Title: Heparan N-sulfatase (Sgsh), Mus musculus

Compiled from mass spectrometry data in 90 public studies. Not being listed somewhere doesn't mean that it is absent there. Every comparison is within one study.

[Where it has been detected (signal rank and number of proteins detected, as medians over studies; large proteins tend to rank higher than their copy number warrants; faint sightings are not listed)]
peritoneal mast cells  no. 660 of 4700 (1 study)
urine  no. 310 of 640 (1 study)
CD8+ T cells  no. 1400 of 6500 (5 studies, 980 to 3300)
reprogrammed hepatocytes  no. 1100 of 3800 (1 study)
preosteoclasts  no. 1300 of 5600 (1 study)
splenic red pulp macrophages  no. 1500 of 6400 (1 study)
astrocytes  no. 1700 of 6200 (1 study)
liver sinusoidal endothelial cells  no. 1700 of 6500 (1 study)
podocytes  no. 1900 of 7400 (1 study)
microglia  no. 1800 of 6300 (3 studies, 1700 to 4100)
skin fibroblasts  no. 1700 of 5400 (1 study)
bone marrow-derived macrophages  no. 1900 of 6200 (3 studies, 1500 to 2500)
mast cells  no. 2100 of 6600 (1 study)
naive CD8+ T cells  no. 2000 of 4700 (2 studies, 1100 to 2900)
liver endothelial cells  no. 2000 of 4100 (1 study)
peritoneal macrophages  no. 2600 of 6800 (1 study)
spleen  no. 2900 of 8300 (3 studies, 2600 to 3800)
3T3-L1 adipocytes  no. 1500 of 2200 (1 study)
gonadal white adipocytes  no. 2800 of 7600 (1 study)
lung  no. 3000 of 7900 (5 studies, 1300 to 5100)
intestine  no. 3000 of 7800 (2 studies, 2600 to 3300)
osteoclasts  no. 2100 of 3400 (1 study)
intestinal epithelial cells  no. 3100 of 7300 (1 study)
bone marrow inflammatory monocytes  no. 3000 of 6700 (1 study)
peritoneal exudate cells  no. 2500 of 4700 (1 study)
lineage-negative bone marrow cells  no. 2300 of 4000 (1 study)
AML cells  no. 2800 of 5600 (1 study)
cultured microglia  no. 3200 of 7000 (1 study)
distal colon  no. 3000 of 6000 (1 study)
T cells  no. 2500 of 4000 (1 study)
Hoxb8-derived macrophages  no. 2800 of 5100 (2 studies, 2500 to 3100)
spinal cord stem cell cultures  no. 3500 of 7700 (1 study)
testis  no. 3400 of 7200 (3 studies, 2700 to 3800)
CD4+ T cells  no. 3500 of 7100 (5 studies, 2900 to 4200)
cortex  no. 3400 of 6700 (1 study)
pancreatic islets  no. 3300 of 5900 (3 studies, 3200 to 4000)
ileum  no. 3500 of 6100 (1 study)
embryonic fibroblasts  no. 4300 of 9000 (1 study)
proximal colon  no. 3500 of 5900 (1 study)
liver  no. 3700 of 6500 (16 studies, middle half 3300 to 4300)
pancreas  no. 4300 of 7900 (1 study)
retina  no. 3700 of 5800 (1 study)
skin  no. 3600 of 5500 (2 studies, 1500 to 5800)
hepatoma cells  no. 4600 of 8600 (1 study)
kidney  no. 4700 of 8200 (3 studies, 4700 to 7200)
thoracic aorta  no. 4700 of 7900 (1 study)
cytotoxic T cells  no. 4300 of 6800 (2 studies, 4300 to 4400)
IMG microglial cells  no. 4700 of 7700 (2 studies, 4300 to 5000)
forebrain  no. 4600 of 7600 (1 study)
femur  no. 4300 of 6200 (1 study)
forearm bone  no. 4400 of 6400 (1 study)
glomeruli  no. 5400 of 9700 (1 study)
Th2 cells  no. 4600 of 7100 (1 study)
stomach  no. 5000 of 8000 (2 studies, 4300 to 5600)
thymus  no. 5300 of 8000 (1 study)
brain  no. 6000 of 9100 (2 studies, 5800 to 6100)

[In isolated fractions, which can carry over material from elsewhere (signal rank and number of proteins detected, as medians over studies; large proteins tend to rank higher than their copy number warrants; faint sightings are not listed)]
8661 pancreatic cancer cells, culture medium  no. 430 of 2600 (1 study)
9091 pancreatic cancer cells, culture medium  no. 480 of 2700 (1 study)
reprogrammed hepatocytes, culture medium  no. 460 of 1700 (1 study)

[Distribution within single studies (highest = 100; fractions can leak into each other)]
cultured microglia 100, microglia 49, BV-2 cells 4

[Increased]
Myc knockout vs control — splenic follicular B cells from mice, sorted and activated in culture with anti-IgM and IL-4 for 24 h — 1.6× (n=3)
mTOR inhibitor (5 days) vs normal E4.5 — single pre-implantation mouse embryos — 1.8× (n=4)
CYLD-deficient vs wild-type, day 3 of reprogramming — mouse embryonic fibroblasts and early iPSC colonies during reprogramming with Yamanaka factors — 2.1× (n=3)
unilateral ureteral obstruction vs sham operation — kidney of adult mice — quantified only in UUO (n=5)
bleomycin-induced fibrosis at day 28 vs healthy day 0 — lung tissue of mice — 1.5× (n=4)
IgE, IL-4 and IL-33 vs untreated — cultured primary mouse mast cells — 1.7× (n=4)
beta-cell Vps41 knockout vs floxed control — pancreatic islets of female mice — 2.3× (n=3)
4 weeks vs 1 week of age — spleen of C57BL/6J mice — 1.6× (n=10)

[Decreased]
trametinib plus nintedanib (3 days) vs untreated — secreted proteins in concentrated culture supernatant of mouse 9091 pancreatic cancer cells — 2× (n=3)
trametinib plus nintedanib (7 days) vs untreated — secreted proteins in concentrated culture supernatant of mouse 9091 pancreatic cancer cells — 1.7× (n=3)
LPS and IL-4 (24 h) vs naive — CD19+ B cells sorted from lymph nodes of adult C57BL/6 mice — 5.4× (n=3)
anti-CD40 (40 h) vs naive — B cells purified from lymph nodes of adult C57BL/6 mice — 2.3× (n=3)
anti-CD40 + IL-4 (40 h) vs naive — B cells purified from lymph nodes of adult C57BL/6 mice — 9.6× (n=3)
anti-IgM (40 h) vs naive — B cells purified from lymph nodes of adult C57BL/6 mice — quantified only in naive (n=3)
anti-IgM + anti-CD40 + IL-4 (40 h) vs naive — B cells purified from lymph nodes of adult C57BL/6 mice — quantified only in naive (n=3)
CD3/CD28 activation for 48 h vs non-stimulated, empty vector — primary CD4+ T cells from mice transduced with an empty vector — 1.6× (n=4)
CD3/CD28 stimulation for 48 h vs not stimulated, Foxk1 knockout — CD8+ T cells from wild-type mice — 8.2× (n=4)
CCDC134 knockout vs control sgRen — Hoxb8-immortalized myeloid progenitors from C57BL/6 mice differentiated into macrophages in culture — 1.9× (n=4)
LPS (24 h) vs untreated, in wild type cells — immortalized adult-derived mouse microglial (IMG) cells — 2.5× (n=3)
LPS (24 h) vs untreated, in Kdm5b knockout cells — immortalized adult-derived mouse microglial (IMG) cells — 3× (n=3)
wild-type Citrobacter rodentium infection vs uninfected — intestinal epithelial cells isolated from the colon of mice — 1.4× (n=2)
4 weeks vs 1 week of age — kidney of C57BL/6J mice — 1.7× (n=10)
hepatocyte Tsc1 knockout vs wild type — livers of adult female mice after 24 h fasting — 1.3× (n=4)

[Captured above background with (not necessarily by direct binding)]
TMEM192-3xHA Lyso-IP vs TMEM192-2xFlag control IP — lysosomal immunoprecipitates from doxycycline-inducible Cas9 mouse embryonic fibroblasts expressing TMEM192 tags — 3.2× (n=4)

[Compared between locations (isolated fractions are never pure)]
sorted mast cells vs total peritoneal exudate cells — Mus musculus — 12× higher (n=6)